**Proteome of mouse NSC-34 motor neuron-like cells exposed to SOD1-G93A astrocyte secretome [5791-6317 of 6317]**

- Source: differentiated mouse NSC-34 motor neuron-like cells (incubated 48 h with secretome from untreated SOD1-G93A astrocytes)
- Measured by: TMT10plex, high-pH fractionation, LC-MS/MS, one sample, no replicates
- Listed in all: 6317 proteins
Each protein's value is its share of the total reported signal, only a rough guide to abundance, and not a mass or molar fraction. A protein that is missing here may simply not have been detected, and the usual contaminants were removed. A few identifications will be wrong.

| symbol | abundance (ppm) |
| --- | --- |
| Rrp15 | 14 |
| AASS | 14 |
| Bltp2 | 14 |
| Kirrel1 | 14 |
| Pamr1 | 14 |
| Kalrn | 14 |
| TXN2 | 14 |
| RAPGEF6 | 13 |
| Prex2 | 13 |
| Abcc3 | 13 |
| Usp28 | 13 |
| Farp2 | 13 |
| Mul1 | 13 |
| Phaf1 | 13 |
| Stx17 | 13 |
| MCOLN1 | 13 |
| Gbp3 | 13 |
| DCAF4 | 13 |
| Tspan18 | 13 |
| COMMD6 | 13 |
| B9D1 | 13 |
| Dnajb9 | 13 |
| GGA3 | 13 |
| Hpcal1 | 13 |
| Dolk | 13 |
| Gulp1 | 13 |
| Sil1 | 13 |
| SLC4A2 | 13 |
| Natd1 | 13 |
| PIK3CA | 13 |
| Rbl2 | 13 |
| Arid4a | 13 |
| Pomk | 13 |
| ATP6V1G1 | 13 |
| KAZN | 13 |
| Wdr24 | 13 |
| Ccdc91 | 13 |
| Ndufaf5 | 13 |
| Derl2 | 13 |
| Ung | 13 |
| FBXW9 | 13 |
| TNRC6A | 13 |
| Dna2 | 13 |
| Naa38 | 13 |
| Lrrc75a | 13 |
| Tceal3 | 13 |
| HNMT | 13 |
| Fbh1 | 13 |
| MGLL | 13 |
| AKR1B10 | 13 |
| Smyd3 | 13 |
| Amot | 13 |
| Ap5z1 | 13 |
| Srfbp1 | 13 |
| Lrrc42 | 13 |
| DHRS3 | 13 |
| Kat8 | 13 |
| 4931406P16RIK | 13 |
| Ttl | 13 |
| IFIT2 | 13 |
| Plekhm1 | 13 |
| Pex19 | 13 |
| Serpinf1 | 13 |
| Nid2 | 13 |
| Rdh10 | 13 |
| Vcam1 | 13 |
| Pomt1 | 13 |
| PSD3 | 13 |
| Ncs1 | 13 |
| Q9D9H8 | 13 |
| Isoc2a | 13 |
| COMMD8 | 12 |
| Ap3m2 | 12 |
| Rbck1 | 12 |
| RPS6KA6 | 12 |
| GALNT18 | 12 |
| Sirpa | 12 |
| Zbtb7a | 12 |
| Tns2 | 12 |
| Cdk5rap1 | 12 |
| TRIM24 | 12 |
| SSH2 | 12 |
| MPP7 | 12 |
| Slx9 | 12 |
| Cyba | 12 |
| Tnfaip8l2 | 12 |
| Ankrd27 | 12 |
| Zdhhc21 | 12 |
| PLA2G7 | 12 |
| Nagpa | 12 |
| Tmem201 | 12 |
| Bmpr1a | 12 |
| Timm10b | 12 |
| USP46 | 12 |
| Fez1 | 12 |
| ZBTB10 | 12 |
| CCPG1 | 12 |
| Slc30a5 | 12 |
| LPIN2 | 12 |
| NCOA3 | 12 |
| 6430548M08Rik | 12 |
| Rad54l | 12 |
| CCNA2 | 12 |
| Ptpre | 12 |
| TRIM21 | 12 |
| Sipa1l3 | 12 |
| Triap1 | 12 |
| Clcn5 | 12 |
| Yipf5 | 12 |
| Tlr3 | 12 |
| Limd1 | 12 |
| Tspan14 | 12 |
| KLHL26 | 12 |
| Plekha2 | 12 |
| Ldhd | 12 |
| Kcnj2 | 12 |
| Plin4 | 12 |
| Endog | 12 |
| Mical2 | 12 |
| Pcmtd2 | 12 |
| SYNJ2 | 12 |
| C2cd2 | 12 |
| Cgrrf1 | 12 |
| Vav3 | 12 |
| Ggta1 | 12 |
| H1-3 | 12 |
| IFI203 | 12 |
| Q3TTL0 | 12 |
| Tarbp1 | 12 |
| ARHGAP30 | 12 |
| Fhip2b | 12 |
| Nrbp2 | 12 |
| P3h2 | 12 |
| Gdpd5 | 11 |
| Mvb12a | 11 |
| Klhl9 | 11 |
| Cavin3 | 11 |
| Bap1 | 11 |
| Ddo | 11 |
| Phf19 | 11 |
| HOMER1 | 11 |
| Dtnbp1 | 11 |
| Pde1b | 11 |
| Rsph1 | 11 |
| Fbxl17 | 11 |
| Arhgap42 | 11 |
| Bloc1s4 | 11 |
| Galnt16 | 11 |
| Nlrp3 | 11 |
| Lama2 | 11 |
| DNAL4 | 11 |
| Syde1 | 11 |
| Rbl1 | 11 |
| BDH2 | 11 |
| Relb | 11 |
| Mmp2 | 11 |
| KIF21A | 11 |
| Trim27 | 11 |
| Trex1 | 11 |
| Hddc2 | 11 |
| SLC6A9 | 11 |
| Pdp2 | 11 |
| Tpx2 | 11 |
| Jagn1 | 11 |
| Efr3a | 11 |
| TBC1D4 | 11 |
| CPSF4 | 11 |
| GTF2H4 | 11 |
| Ndfip1 | 11 |
| Jak2 | 11 |
| Ldlrap1 | 11 |
| CUTA | 11 |
| Dph6 | 11 |
| P10404 | 11 |
| Ybx3 | 11 |
| Als2cl | 11 |
| Arhgap32 | 11 |
| Nmi | 11 |
| Tmco6 | 11 |
| Kat5 | 11 |
| Lacc1 | 11 |
| Ahdc1 | 11 |
| ISG15 | 11 |
| NUDT16 | 11 |
| Abhd2 | 10 |
| Ptprf | 10 |
| Masp1 | 10 |
| TOR2A | 10 |
| RAB43 | 10 |
| Ift22 | 10 |
| FAM69A | 10 |
| PLEKHA7 | 10 |
| Ogg1 | 10 |
| Ift25 | 10 |
| IFT52 | 10 |
| Ifih1 | 10 |
| Cdk10 | 10 |
| ZNRF2 | 10 |
| STARD13 | 10 |
| SH3BGR | 10 |
| Lrch1 | 10 |
| MBD1 | 10 |
| SGSH | 10 |
| Kank4 | 10 |
| EPHB4 | 10 |
| SYNPO | 10 |
| Cep104 | 10 |
| Rpap2 | 10 |
| FUT11 | 10 |
| Rilpl1 | 10 |
| Lilrb4a | 10 |
| MAST3 | 9.9 |
| Ror1 | 9.9 |
| Qsox1 | 9.9 |
| Col7a1 | 9.9 |
| Aven | 9.9 |
| Slc2a6 | 9.8 |
| Mapkapk3 | 9.8 |
| Stambpl1 | 9.8 |
| Lpcat2 | 9.7 |
| Xylb | 9.7 |
| Slc29a3 | 9.7 |
| LLGL2 | 9.6 |
| Rap2b | 9.6 |
| LRCH2 | 9.6 |
| Cyria | 9.6 |
| Polr1d | 9.6 |
| Syne3 | 9.6 |
| ARHGAP24 | 9.5 |
| Ccdc141 | 9.5 |
| MTM1 | 9.5 |
| Hdhd5 | 9.5 |
| Cd180 | 9.5 |
| Mfsd2a | 9.5 |
| Trim41 | 9.5 |
| DAB2IP | 9.5 |
| MAPK7 | 9.4 |
| Slc14a1 | 9.4 |
| NMNAT3 | 9.4 |
| RAB27B | 9.4 |
| Nf2 | 9.4 |
| Gdap2 | 9.4 |
| Galnt4 | 9.3 |
| Tsen54 | 9.3 |
| MIF4GD | 9.3 |
| Notch2 | 9.3 |
| CD200 | 9.3 |
| E2F5 | 9.3 |
| Pde2a | 9.3 |
| Erbb2 | 9.2 |
| PPP6R2 | 9.2 |
| Frmd6 | 9.1 |
| AIM1 | 9.1 |
| Ydjc | 9.1 |
| Acd | 9.1 |
| PQBP1 | 9.1 |
| Dync2i2 | 9.1 |
| Rex1bd | 9 |
| SETD1A | 9 |
| Ptgis | 9 |
| Rgl2 | 8.9 |
| Tctn2 | 8.9 |
| Irf8 | 8.9 |
| ZFP871 | 8.9 |
| Ttc8 | 8.9 |
| Pm20d1 | 8.9 |
| Pts | 8.9 |
| Aftph | 8.8 |
| NFATC2 | 8.8 |
| Gcfc2 | 8.8 |
| Grk6 | 8.7 |
| D630003M21Rik | 8.7 |
| Bbs1 | 8.7 |
| Fbxl4 | 8.7 |
| Was | 8.7 |
| TMEM176A | 8.7 |
| Ssh3 | 8.7 |
| TAF5 | 8.7 |
| DVL3 | 8.6 |
| UBE2B | 8.6 |
| Ubp1 | 8.6 |
| Tpk1 | 8.6 |
| Sugct | 8.6 |
| PTPN14 | 8.5 |
| ATG10 | 8.5 |
| C1galt1 | 8.5 |
| TIGAR | 8.5 |
| Vma22 | 8.4 |
| TRPM7 | 8.4 |
| Mtfmt | 8.4 |
| Vrk2 | 8.4 |
| Pank2 | 8.4 |
| KCTD17 | 8.4 |
| P4HA3 | 8.3 |
| Ccnb2 | 8.3 |
| Gemin6 | 8.3 |
| CCDC102A | 8.3 |
| DGAT1 | 8.2 |
| Tep1 | 8.2 |
| Borcs5 | 8.2 |
| INADL | 8.2 |
| Tmem128 | 8.2 |
| EIF4ENIF1 | 8.1 |
| Ngdn | 8.1 |
| MRVI1 | 8.1 |
| Tmem168 | 8.1 |
| Ncapg2 | 8.1 |
| Edem1 | 8.1 |
| REPIN1 | 8.1 |
| Riox1 | 8 |
| Ndor1 | 8 |
| Lpar1 | 8 |
| Ssu72 | 8 |
| CTNNA2 | 8 |
| Lilrb4b | 8 |
| PTPN21 | 8 |
| RBM7 | 8 |
| Retreg2 | 7.9 |
| Slc6a11 | 7.9 |
| Dalrd3 | 7.9 |
| Eapp | 7.9 |
| Stat5b | 7.8 |
| Rnaseh2c | 7.8 |
| GON4L | 7.8 |
| MLC1 | 7.8 |
| Tprg1l | 7.7 |
| Ndufb6 | 7.7 |
| Manea | 7.7 |
| Slc43a2 | 7.6 |
| Nat8f1 | 7.6 |
| Cdan1 | 7.6 |
| Ptprm | 7.6 |
| Rbpms | 7.5 |
| Jam2 | 7.5 |
| DUS2 | 7.5 |
| Slc9a7 | 7.5 |
| Ccny | 7.5 |
| Kti12 | 7.4 |
| Mbd2 | 7.4 |
| Dgkq | 7.4 |
| Pitpnm2 | 7.4 |
| Zbed6 | 7.4 |
| FBXL2 | 7.4 |
| Pak3 | 7.4 |
| ELOVL1 | 7.4 |
| LOXL3 | 7.3 |
| Phkg1 | 7.3 |
| ZMYM1 | 7.3 |
| Gins4 | 7.3 |
| Plau | 7.3 |
| Hook2 | 7.3 |
| Mindy2 | 7.3 |
| COMMD1 | 7.2 |
| Actbl2 | 7.2 |
| VANGL2 | 7.2 |
| NPHP1 | 7.2 |
| Rpgrip1l | 7.2 |
| Chdh | 7.2 |
| ARHGAP9 | 7.1 |
| GGACT | 7.1 |
| PPM1E | 7.1 |
| Kdm4b | 7.1 |
| Pomt2 | 7.1 |
| Crlf1 | 7.1 |
| ABCA7 | 7 |
| ATAD2B | 7 |
| Psen1 | 7 |
| G2E3 | 7 |
| Ccdc88b | 7 |
| Fcgrt | 7 |
| DTX3 | 7 |
| Pvalb | 7 |
| JOSD2 | 6.9 |
| Tec | 6.9 |
| GRIA2 | 6.9 |
| Nckipsd | 6.8 |
| Rassf8 | 6.8 |
| GM20441 | 6.8 |
| Rin3 | 6.8 |
| Cdh5 | 6.8 |
| Polr1h | 6.8 |
| Mcrip1 | 6.7 |
| Mapda | 6.7 |
| Tpcn1 | 6.7 |
| Crybg3 | 6.6 |
| IFT57 | 6.6 |
| Prkaa2 | 6.6 |
| Selenot | 6.6 |
| C1galt1c1 | 6.6 |
| Entpd2 | 6.6 |
| Tbc1d25 | 6.6 |
| SMTN | 6.6 |
| Znf511 | 6.6 |
| Ephb3 | 6.6 |
| Gpn3 | 6.5 |
| FBXW5 | 6.5 |
| TMUB2 | 6.5 |
| UNC119 | 6.5 |
| Cdh13 | 6.5 |
| Ociad2 | 6.5 |
| Fgfr1op2 | 6.5 |
| Rgs3 | 6.4 |
| SPSB2 | 6.4 |
| Txnip | 6.3 |
| Vav2 | 6.3 |
| Ap4m1 | 6.2 |
| Nlrc4 | 6.2 |
| Ldb3 | 6.2 |
| Tube1 | 6.2 |
| Mthfd2l | 6.2 |
| Proser1 | 6.1 |
| FRRS1 | 6.1 |
| Khnyn | 6.1 |
| Fam20c | 6.1 |
| Ndufa11 | 6.1 |
| RCBTB1 | 6 |
| MID1IP1 | 6 |
| Arnt2 | 6 |
| Adissp | 5.9 |
| MAPKBP1 | 5.9 |
| Rnd3 | 5.9 |
| SLC30A6 | 5.9 |
| Cdkn2c | 5.8 |
| Rgs14 | 5.8 |
| Tcp11l2 | 5.8 |
| BCKDK | 5.8 |
| Vcpkmt | 5.7 |
| Ddx28 | 5.7 |
| Cgnl1 | 5.7 |
| Gk5 | 5.7 |
| Cybrd1 | 5.7 |
| Pdlim3 | 5.6 |
| Dennd1a | 5.6 |
| Armcx3 | 5.5 |
| Kif16b | 5.5 |
| ITGA11 | 5.5 |
| EZH1 | 5.4 |
| Leprot | 5.4 |
| NUDT4 | 5.3 |
| Acot1 | 5.3 |
| Ift70b | 5.3 |
| Usp11 | 5.2 |
| IL18 | 5.2 |
| Eif4ebp2 | 5.2 |
| FMN1 | 5.1 |
| Caap1 | 5.1 |
| HDAC7 | 5.1 |
| Ap5b1 | 5.1 |
| Tram2 | 5 |
| ADAMTS1 | 5 |
| ZC3H4 | 5 |
| Sh3pxd2a | 5 |
| Cox6a1 | 4.9 |
| TTPAL | 4.9 |
| ATG4B | 4.9 |
| Ftsj1 | 4.9 |
| Tmem94 | 4.9 |
| SLC25A21 | 4.8 |
| Cep135 | 4.8 |
| Sgcd | 4.7 |
| Mark1 | 4.7 |
| Tmem223 | 4.7 |
| Mtfp1 | 4.7 |
| Ncald | 4.6 |
| Lama1 | 4.6 |
| Slc37a2 | 4.6 |
| Arhgap31 | 4.5 |
| Phospho2 | 4.5 |
| Rassf5 | 4.5 |
| Ndst2 | 4.5 |
| RGL1 | 4.4 |
| TTC39C | 4.4 |
| Cav2 | 4.4 |
| ARL6IP4 | 4.4 |
| MTSS1 | 4.3 |
| Casq1 | 4.2 |
| Eepd1 | 4.2 |
| Otub2 | 4.2 |
| Slc7a6os | 4.1 |
| Garem1 | 4.1 |
| SULF1 | 4 |
| Klhdc7a | 4 |
| Tnrc6b | 3.9 |
| Polr2d | 3.9 |
| Dennd2b | 3.9 |
| Lox | 3.8 |
| MNDAL | 3.8 |
| Slc19a2 | 3.8 |
| Sesn3 | 3.8 |
| Prkd2 | 3.8 |
| MON1A | 3.8 |
| Wdfy2 | 3.8 |
| Mical3 | 3.7 |
| Gpr37l1 | 3.7 |
| DNAJC28 | 3.7 |
| ZMAT3 | 3.7 |
| Zftraf1 | 3.6 |
| Tpbg | 3.5 |
| Slc2a13 | 3.4 |
| MAP2K6 | 3.4 |
| FAM171A1 | 3.3 |
| Traf5 | 3.2 |
| PRKAR1B | 3.2 |
| RNF130 | 3.2 |
| Yap1 | 3.1 |
| DCUN1D2 | 3.1 |
| Itpripl2 | 3.1 |
| Mgst3 | 2.9 |
| CDC42EP1 | 2.9 |
| IKBKE | 2.9 |
| Mtss2 | 2.9 |
| ATP8B2 | 2.8 |
| Tspan9 | 2.7 |
| Pde4a | 2.5 |
| Ntrk2 | 2.5 |
| LSP1 | 2.4 |
| PROM1 | 2.4 |
| Abitram | 2.4 |
| Adgre5 | 2.3 |
| SUFU | 2.3 |
| FEZ2 | 2.1 |
| Sybu | 2.1 |
| CHST14 | 2.1 |
| Fat4 | 2 |
| CYP46A1 | 1.7 |
| GTPBP6 | 1.6 |
| PDE3A | 1.2 |